LOC541795, Voltage-dependent anion channel protein1b in Zea mays

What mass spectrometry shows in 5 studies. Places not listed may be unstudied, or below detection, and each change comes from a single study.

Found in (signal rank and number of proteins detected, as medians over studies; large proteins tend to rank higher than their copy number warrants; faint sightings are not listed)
* root (Zea mays with Herbaspirillum seropedicae)	no. 140 of 1000 (1 study)
* root	no. 330 of 1000 (3 studies, 160 to 390)
* leaf	no. 490 of 1500 (3 studies, 430 to 580)